CLN5 knockout versus wild-type human cultured cells (HEK293T or HMC3 line): whole-cell proteome

CLN5 is a lysosomal protein recently identified as a bis(monoacylglycero)phosphate (BMP) synthase. BMP is a lipid enriched in the internal membranes of late endosomes and lysosomes, where it helps break down lipids such as gangliosides. Inherited loss of CLN5 causes a form of neuronal ceroid lipofuscinosis. Here, whole-cell lysates of CLN5 knockout cells and their parental line were compared by label-free mass spectrometry to see whether proteins that handle these lipids change.

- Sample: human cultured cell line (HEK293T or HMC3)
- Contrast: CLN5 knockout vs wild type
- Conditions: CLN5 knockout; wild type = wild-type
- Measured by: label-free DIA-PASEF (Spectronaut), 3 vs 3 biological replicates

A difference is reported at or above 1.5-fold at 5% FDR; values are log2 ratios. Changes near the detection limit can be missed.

Of 6048 proteins compared, none was higher and 1 lower in “CLN5 knockout” than in “wild type”.

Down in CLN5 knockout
Bis(monoacylglycero)phosphate synthase CLN5 (CLN5) [O75503]: -2.7.

CLN5 itself falls about 6-fold, which confirms the knockout.